== Aedes aegypti 5573862 Uncharacterized protein ==

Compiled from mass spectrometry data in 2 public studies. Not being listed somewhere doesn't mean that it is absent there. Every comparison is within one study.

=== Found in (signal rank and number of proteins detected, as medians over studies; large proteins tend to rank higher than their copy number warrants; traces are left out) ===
• adult female  #260 of 450 (1 study)
• larva  #540 of 860 (1 study)
• testis (Aedes aegypti with Wolbachia pipientis)  #1000 of 2400 (1 study)

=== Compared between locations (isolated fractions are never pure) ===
• early embryo vs testis — Aedes aegypti — quantified only in testis (n=3)